Triticum aestivum Translocon-associated protein subunit beta (LOC123077209)

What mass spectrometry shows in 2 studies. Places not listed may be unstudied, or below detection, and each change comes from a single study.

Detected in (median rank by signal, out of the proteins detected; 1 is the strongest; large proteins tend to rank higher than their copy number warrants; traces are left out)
root — no. 1200 of 6100 (1 study)
leaf — no. 1400 of 4100 (1 study)

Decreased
leaves of hydroponically grown wheat seedlings (cultivar Leningradskaya 6); drought (20% PEG-6000, 8 days) vs control: 1.5-fold (n=3)